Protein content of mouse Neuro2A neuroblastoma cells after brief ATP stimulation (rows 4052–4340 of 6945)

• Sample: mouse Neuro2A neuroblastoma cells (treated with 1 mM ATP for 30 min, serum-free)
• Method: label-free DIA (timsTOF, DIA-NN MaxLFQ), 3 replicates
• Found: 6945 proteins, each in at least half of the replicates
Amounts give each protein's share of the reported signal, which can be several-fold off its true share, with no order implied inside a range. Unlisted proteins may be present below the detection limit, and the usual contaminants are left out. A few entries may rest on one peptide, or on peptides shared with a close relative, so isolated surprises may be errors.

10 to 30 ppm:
gene,accession,name
Abraxas1,Q8BPZ8,BRCA1-A complex subunit Abraxas 1
Abraxas2,Q3TCJ1,BRISC complex subunit Abraxas 2
Actr8,Q8R2S9,Actin-related protein 8
Add3,Q9QYB5,Gamma-adducin
Aftph,Q80WT5,Aftiphilin
Agrn,A2ASQ1,Agrin
Ahcyl1,Q80SW1,S-adenosylhomocysteine hydrolase-like protein 1
Alkbh3,Q8K1E6,Alpha-ketoglutarate-dependent dioxygenase alkB homolog 3
Ammecr1,Q9JHT5,Nuclear protein AMMECR1
Ankrd28,Q505D1,Serine/threonine-protein phosphatase 6 regulatory ankyrin repeat subunit A
Ap1g2,O88512,AP-1 complex subunit gamma-like 2
Apbb1,Q9QXJ1,Amyloid beta precursor protein binding family B member 1
Arhgap17,Q3UIA2,Rho GTPase-activating protein 17
Ass1,P16460,Argininosuccinate synthase
Atp8a1,P70704,Phospholipid-transporting ATPase IA
Atpsckmt,Q9D1Z3,ATP synthase subunit C lysine N-methyltransferase
Atrnl1,Q6A051,Attractin-like protein 1
Aven,Q9D9K3,Cell death regulator Aven
Bcas1,Q80YN3,Breast carcinoma-amplified sequence 1 homolog
Bcr,Q6PAJ1,Breakpoint cluster region protein
Bend3,Q6PAL0,BEN domain-containing protein 3
Bet1,O35623,BET1 homolog
Bud23,Q9CY21,18S rRNA (guanine-N(7))-methyltransferase
Card19,Q9D1I2,Caspase recruitment domain-containing protein 19
Casc3,Q8K3W3,Protein CASC3
Ccdc15,Q8C9M2,Coiled-coil domain-containing protein 15
Ccdc167,Q9D162,Coiled-coil domain-containing protein 167
Ccdc18,Q640L5,Coiled-coil domain-containing protein 18
Ccnk,O88874,Cyclin-K
Cdc42bpb,Q7TT50,Serine/threonine-protein kinase MRCK beta
Celsr3,Q91ZI0,Cadherin EGF LAG seven-pass G-type receptor 3
Cfap298,Q8BL95,Cilia- and flagella-associated protein 298
Ckap2l,Q7TS74,Cytoskeleton-associated protein 2-like
Clcc1,Q99LI2,Chloride channel CLIC-like protein 1
Cmtm7,Q9ESD6,CKLF-like MARVEL transmembrane domain-containing protein 7
Cnnm3,Q32NY4,Metal transporter CNNM3
Cntnap1,O54991,Contactin-associated protein 1
Coa7,Q921H9,Cytochrome c oxidase assembly factor 7
Cog6,Q8R3I3,Conserved oligomeric Golgi complex subunit 6
Col12a1,Q60847,Collagen alpha-1(XII) chain
Col6a1,Q04857,Collagen alpha-1(VI) chain
Commd7,Q8BG94,COMM domain-containing protein 7
Cox10,Q8CFY5,"Protoheme IX farnesyltransferase, mitochondrial"
Cox6a1,P43024,"Cytochrome c oxidase subunit 6A1, mitochondrial"
Cpeb2,Q812E0,Cytoplasmic polyadenylation element-binding protein 2
Cplx1,P63040,Complexin-1
Creg1,O88668,Protein CREG1
Csgalnact2,Q8C1F4,Chondroitin sulfate N-acetylgalactosaminyltransferase 2
Cuedc2,Q9CXX9,CUE domain-containing protein 2
Cyth2,P63034,Cytohesin-2
Czib,Q8BHG2,CXXC motif containing zinc binding protein
Dcaf1,Q80TR8,DDB1- and CUL4-associated factor 1
Dcun1d2,Q8BZJ7,DCN1-like protein 2
Dcun1d4,Q8CCA0,DCN1-like protein 4
Ddr2,Q62371,Discoidin domain-containing receptor 2
Ddx28,Q9CWT6,Probable ATP-dependent RNA helicase DDX28
Dgcr8,Q9EQM6,Microprocessor complex subunit DGCR8
Dkk3,Q9QUN9,Dickkopf-related protein 3
Dlgap4,B1AZP2,Disks large-associated protein 4
Dna2,Q6ZQJ5,DNA replication ATP-dependent helicase/nuclease DNA2
Dpcd,Q8BPA8,Protein DPCD
Dpysl4,O35098,Dihydropyrimidinase-related protein 4
Dtl,Q3TLR7,Denticleless protein homolog
Efcab14,Q8BGQ6,EF-hand calcium-binding domain-containing protein 14
Eif4a2,P10630,Eukaryotic initiation factor 4A-II
Eif4enif1,Q9EST3,Eukaryotic translation initiation factor 4E transporter
Elp6,Q8BK75,Elongator complex protein 6
Enpp1,P06802,Ectonucleotide pyrophosphatase/phosphodiesterase family member 1
Entpd5,Q9WUZ9,Ectonucleoside triphosphate diphosphohydrolase 5
Epdr1,Q99M71,Mammalian ependymin-related protein 1
Ercc2,O08811,General transcription and DNA repair factor IIH helicase subunit XPD
Ercc6l,Q8BHK9,DNA excision repair protein ERCC-6-like
Erlec1,Q8VEH8,Endoplasmic reticulum lectin 1
Etv6,P97360,Transcription factor ETV6
Evl,P70429,Ena/VASP-like protein
Exoc5,Q3TPX4,Exocyst complex component 5
Exosc3,Q7TQK4,Exosome complex component RRP40
Extl2,Q9ES89,Exostosin-like 2
Fam177a1,Q8BR63,Protein FAM177A1
Fam32a,Q9CR80,Protein FAM32A
Fam83d,Q9D7I8,Protein FAM83D
Fars2,Q99M01,"Phenylalanine--tRNA ligase, mitochondrial"
Fastkd5,Q7TMV3,"FAST kinase domain-containing protein 5, mitochondrial"
Fbln2,P37889,Fibulin-2
Fbxl8,Q8CIG9,F-box/LRR-repeat protein 8
Fbxo21,Q8VDH1,F-box only protein 21
Fbxo28,Q8BIG4,F-box only protein 28
Fbxo7,Q3U7U3,F-box only protein 7
Fmnl1,Q9JL26,Formin-like protein 1
Fnbp4,Q6ZQ03,Formin-binding protein 4
Fndc3b,Q6NWW9,Fibronectin type III domain-containing protein 3B
Galns,Q571E4,N-acetylgalactosamine-6-sulfatase
Galnt3,P70419,Polypeptide N-acetylgalactosaminyltransferase 3
Gga2,Q6P5E6,ADP-ribosylation factor-binding protein GGA2
Gigyf1,Q99MR1,GRB10-interacting GYF protein 1
Gins2,Q9D600,DNA replication complex GINS protein PSF2
Glcci1,Q8K3I9,Glucocorticoid-induced transcript 1 protein
Gne,Q91WG8,Bifunctional UDP-N-acetylglucosamine 2-epimerase/N-acetylmannosamine kinase
Gnptg,Q6S5C2,N-acetylglucosamine-1-phosphotransferase subunit gamma
Gpkow,Q56A08,G-patch domain and KOW motifs-containing protein
Gpm6b,P35803,Neuronal membrane glycoprotein M6-b
Gprasp2,Q8BUY8,G-protein coupled receptor-associated sorting protein 2
Gtf2h4,O70422,General transcription factor IIH subunit 4
Gys1,Q9Z1E4,"Glycogen [starch] synthase, muscle"
Heatr6,Q6P1G0,HEAT repeat-containing protein 6
Hectd1,Q69ZR2,E3 ubiquitin-protein ligase HECTD1
Hint2,Q9D0S9,Adenosine 5'-monophosphoramidase HINT2
Hmg20b,Q9Z104,SWI/SNF-related matrix-associated actin-dependent regulator of chromatin subfamily E member 1-related
Hras,Q61411,GTPase HRas
Ints5,Q8CHT3,Integrator complex subunit 5
Ints8,Q80V86,Integrator complex subunit 8
Ints9,Q8K114,Integrator complex subunit 9
Itgav,P43406,Integrin alpha-V
Jmy,Q9QXM1,Junction-mediating and -regulatory protein
Jund,P15066,Transcription factor JunD
Kdm1b,Q8CIG3,Lysine-specific histone demethylase 1B
Kdm2a,P59997,Lysine-specific demethylase 2A
Kdm2b,Q6P1G2,Lysine-specific demethylase 2B
Khdc4,Q3TCX3,KH homology domain-containing protein 4
Kifap3,P70188,Kinesin-associated protein 3
Limch1,Q3UH68,LIM and calponin homology domains-containing protein 1
Lin7c,O88952,Protein lin-7 homolog C
Lrp11,Q8CB67,Low-density lipoprotein receptor-related protein 11
Lrrc8a,Q80WG5,Volume-regulated anion channel subunit LRRC8A
Lrrc8c,Q8R502,Volume-regulated anion channel subunit LRRC8C
Ltbp4,Q8K4G1,Latent-transforming growth factor beta-binding protein 4
Ly75,Q60767,Lymphocyte antigen 75
Lyst,P97412,Lysosomal-trafficking regulator
Madd,Q80U28,MAP kinase-activating death domain protein
Man2a1,P27046,Alpha-mannosidase 2
Mavs,Q8VCF0,Mitochondrial antiviral-signaling protein
Mcl1,P97287,Induced myeloid leukemia cell differentiation protein Mcl-1 homolog
Mcm3ap,Q9WUU9,Germinal-center associated nuclear protein
Med16,Q6PGF3,Mediator of RNA polymerase II transcription subunit 16
Med6,Q921D4,Mediator of RNA polymerase II transcription subunit 6
Men1,O88559,Menin
Mettl5,Q8K1A0,rRNA N(6)-adenosine-methyltransferase METTL5
Mfsd1,Q9DC37,Lysosomal dipeptide transporter MFSD1
Mlycd,Q99J39,"Malonyl-CoA decarboxylase, mitochondrial"
Mms19,Q9D071,MMS19 nucleotide excision repair protein homolog
Mmtag2,Q99LX5,Multiple myeloma tumor-associated protein 2 homolog
Morc2a,Q69ZX6,ATPase MORC2A
Mphosph8,Q3TYA6,M-phase phosphoprotein 8
Mtatp8,P03930,ATP synthase F(0) complex subunit 8
Mtmr3,Q8K296,"Phosphatidylinositol-3,5-bisphosphate 3-phosphatase MTMR3"
Mtmr7,Q9Z2C9,Phosphatidylinositol-3-phosphate phosphatase MTMR7
Mtr,A6H5Y3,Methionine synthase
Mtrf1l,Q8BJU9,"Peptide chain release factor 1-like, mitochondrial"
Naa16,Q9DBB4,"N-alpha-acetyltransferase 16, NatA auxiliary subunit"
Naga,Q9QWR8,Alpha-N-acetylgalactosaminidase
Nanp,Q9CPT3,N-acylneuraminate-9-phosphatase
Ndufa1,O35683,NADH dehydrogenase [ubiquinone] 1 alpha subcomplex subunit 1
Ndufaf5,A2APY7,"Arginine-hydroxylase NDUFAF5, mitochondrial"
Nedd1,P33215,Protein NEDD1
Nfic,P70255,Nuclear factor 1 C-type
Nrdc,Q8BHG1,Nardilysin
Nrp2,O35375,Neuropilin-2
Nsmce2,Q91VT1,E3 SUMO-protein ligase NSE2
Nt5dc1,Q8C5P5,5'-nucleotidase domain-containing protein 1
Nubpl,Q9CWD8,Iron-sulfur cluster transfer protein NUBPL
Nudt14,Q9D142,Uridine diphosphate glucose pyrophosphatase NUDT14
Nudt19,P11930,Acyl-coenzyme A diphosphatase NUDT19
Padi2,Q08642,Protein-arginine deiminase type-2
Pcdha7,Q91Y13,Protocadherin alpha-7
Pcgf2,P23798,Polycomb group RING finger protein 2
Pcp4,P63054,Calmodulin regulator protein PCP4
Pea15,Q62048,Astrocytic phosphoprotein PEA-15
Pecr,Q99MZ7,Peroxisomal trans-2-enoyl-CoA reductase
Pex13,Q9D0K1,Peroxisomal membrane protein PEX13
Pfdn5,Q9WU28,Prefoldin subunit 5
Phip,Q8VDD9,PH-interacting protein
Phldb1,Q6PDH0,Pleckstrin homology-like domain family B member 1
Pigb,Q9JJQ0,"GPI alpha-1,2-mannosyltransferase 3"
Pik3c3,Q6PF93,Phosphatidylinositol 3-kinase catalytic subunit type 3
Pik3r4,Q8VD65,Phosphoinositide 3-kinase regulatory subunit 4
Plcd3,Q8K2J0,"1-phosphatidylinositol 4,5-bisphosphate phosphodiesterase delta-3"
Ppil2,Q9D787,RING-type E3 ubiquitin-protein ligase PPIL2
Ppil3,Q9D6L8,Peptidyl-prolyl cis-trans isomerase-like 3
Prelid3b,Q9CYY7,PRELI domain containing protein 3B
Prkar2a,P12367,cAMP-dependent protein kinase type II-alpha regulatory subunit
Prkg1,P0C605,cGMP-dependent protein kinase 1
Prorp,Q8JZY4,Mitochondrial ribonuclease P catalytic subunit
Prpf39,Q8K2Z2,Pre-mRNA-processing factor 39
Ptdss2,Q9Z1X2,Phosphatidylserine synthase 2
Ptpn9,O35239,Tyrosine-protein phosphatase non-receptor type 9
Ptprn,Q60673,Receptor-type tyrosine-protein phosphatase-like N
Pusl1,A2ADA5,tRNA pseudouridine synthase-like 1
Rab31,Q921E2,Ras-related protein Rab-31
Rab34,Q64008,Ras-related protein Rab-34
Rabep1,O35551,Rab GTPase-binding effector protein 1
Rabep2,Q91WG2,Rab GTPase-binding effector protein 2
Rabepk,Q8VCH5,Rab9 effector protein with kelch motifs
Ralgps2,Q9ERD6,Ras-specific guanine nucleotide-releasing factor RalGPS2
Rap1a,P62835,Ras-related protein Rap-1A
Rassf1,Q99MK9,Ras association domain-containing protein 1
Rcor2,Q8C796,REST corepressor 2
Renbp,P82343,N-acylglucosamine 2-epimerase
Retreg2,Q6NS82,Reticulophagy regulator 2
Rexo2,Q9D8S4,"Oligoribonuclease, mitochondrial"
Rhog,P84096,Rho-related GTP-binding protein RhoG
Rida,P52760,2-iminobutanoate/2-iminopropanoate deaminase
Ripk1,Q60855,Receptor-interacting serine/threonine-protein kinase 1
Rmdn1,Q9DCV4,Regulator of microtubule dynamics protein 1
Rmnd5a,Q80YQ8,E3 ubiquitin-protein ligase RMND5A
Rnaseh2b,Q80ZV0,Ribonuclease H2 subunit B
Rnf25,Q9QZR0,E3 ubiquitin-protein ligase RNF25
Rrp36,Q3UFY0,Ribosomal RNA processing protein 36 homolog
Sap30bp,Q02614,SAP30-binding protein
Sar1a,P36536,Small COPII coat GTPase SAR1A
Sdsl,Q8R238,Serine dehydratase-like
Sez6l2,Q4V9Z5,Seizure 6-like protein 2
Sgsm3,Q8VCZ6,Small G protein signaling modulator 3
Sirt1,Q923E4,NAD-dependent protein deacetylase sirtuin-1
Sirt6,P59941,NAD-dependent protein deacylase sirtuin-6
Ska3,Q8C263,SKA complex subunit 3
Slc25a51,Q5HZI9,Mitochondrial nicotinamide adenine dinucleotide transporter SLC25A51
Slc30a7,Q9JKN1,Zinc transporter 7
Slc35a3,Q8R1T4,UDP-N-acetylglucosamine transporter
Slc4a8,Q8JZR6,Electroneutral sodium bicarbonate exchanger 1
Smdt1,Q9DB10,"Essential MCU regulator, mitochondrial"
Smg5,Q6ZPY2,Nonsense-mediated mRNA decay factor SMG5
Smg7,Q5RJH6,Nonsense-mediated mRNA decay factor SMG7
Smyd2,Q8R5A0,N-lysine methyltransferase SMYD2
Sntb2,Q61235,Beta-2-syntrophin
Spty2d1,Q68FG3,Protein SPT2 homolog
St8sia3,Q64689,"Alpha-N-acetylneuraminate alpha-2,8-sialyltransferase ST8SIA3"
Stard3nl,Q9DCI3,STARD3 N-terminal-like protein
Sting1,Q3TBT3,Stimulator of interferon genes protein
Stk19,Stk19,
Sumf1,Q8R0F3,Formylglycine-generating enzyme
Sumf2,Q8BPG6,Inactive C-alpha-formylglycine-generating enzyme 2
Syne1,Q6ZWR6,Nesprin-1
Tacc1,Q6Y685,Transforming acidic coiled-coil-containing protein 1
Taf1b,P97358,TATA box-binding protein-associated factor RNA polymerase I subunit B
Taf6l,Q8R2K4,TAF6-like RNA polymerase II p300/CBP-associated factor-associated factor 65 kDa subunit 6L
Tatdn1,Q6P8M1,Deoxyribonuclease TATDN1
Tax1bp1,Q3UKC1,Tax1-binding protein 1 homolog
Tbc1d10b,Q8BHL3,TBC1 domain family member 10B
Tbc1d23,Q8K0F1,TBC1 domain family member 23
Tead1,P30051,Transcriptional enhancer factor TEF-1
Tenm3,Q9WTS6,Teneurin-3
Thg1l,Q9CY52,Probable tRNA(His) guanylyltransferase
Thtpa,Q8JZL3,Thiamine-triphosphatase
Thyn1,Q91YJ3,Thymocyte nuclear protein 1
Tle4,Q62441,Transducin-like enhancer protein 4
Tmem101,Q91VP7,Transmembrane protein 101
Tmem30a,Q8VEK0,Cell cycle control protein 50A
Tmtc4,Q8BG19,Protein O-mannosyl-transferase TMTC4
Tnfrsf11b,O08712,Tumor necrosis factor receptor superfamily member 11B
Toe1,Q9D2E2,Target of EGR1 protein 1
Tomm22,Q9CPQ3,Mitochondrial import receptor subunit TOM22 homolog
Tprkb,Q8QZZ7,EKC/KEOPS complex subunit Tprkb
Trappc10,Q3TLI0,Trafficking protein particle complex subunit 10
Trappc2l,Q9JME7,Trafficking protein particle complex subunit 2-like protein
Trappc6b,Q9D289,Trafficking protein particle complex subunit 6B
Trerf1,Q8BXJ2,Transcriptional-regulating factor 1
Tsc1,Q9EP53,Hamartin
Tsc22d1,P62500,TSC22 domain family protein 1
Ttc4,Q8R3H9,Tetratricopeptide repeat protein 4
Ttc5,Q99LG4,Tetratricopeptide repeat protein 5
Ubn2,Q80WC1,Ubinuclein-2
Ubp1,Q811S7,Upstream-binding protein 1
Ubxn6,Q99PL6,UBX domain-containing protein 6
Unc119b,Q8C4B4,Protein unc-119 homolog B
Uprt,B1AVZ0,Uracil phosphoribosyltransferase homolog
Usp16,Q99LG0,Ubiquitin carboxyl-terminal hydrolase 16
Usp3,Q91W36,Ubiquitin carboxyl-terminal hydrolase 3
Usp42,B2RQC2,Ubiquitin carboxyl-terminal hydrolase 42
Vps72,Q62481,Vacuolar protein sorting-associated protein 72 homolog
Vwa8,Q8CC88,von Willebrand factor A domain-containing protein 8
Wapl,Q65Z40,Wings apart-like protein homolog
Wasf1,Q8R5H6,Actin-binding protein WASF1
Wasf2,Q8BH43,Actin-binding protein WASF2
Wdfy3,Q6VNB8,WD repeat and FYVE domain-containing protein 3
Wdr47,Q8CGF6,WD repeat-containing protein 47
Wdr70,Q3TWF6,WD repeat-containing protein 70
Wdr83,Q9DAJ4,WD repeat domain-containing protein 83
Xrn1,P97789,5'-3' exoribonuclease 1
Yif1b,Q9CX30,Protein YIF1B
Ythdf1,P59326,YTH domain-containing family protein 1
Zadh2,Zadh2,
Zfpl1,Q9DB43,Zinc finger protein-like 1
Zmym4,A2A791,Zinc finger MYM-type protein 4
Zmynd11,Q8R5C8,Zinc finger MYND domain-containing protein 11
Znf22,Q9ERU3,Zinc finger protein 22
Znf436,Q8BPP0,Zinc finger protein 436
Znf462,B1AWL2,Zinc finger protein 462
Znf629,Q6A085,Zinc finger protein 629
Znhit3,Q9CQK1,Zinc finger HIT domain-containing protein 3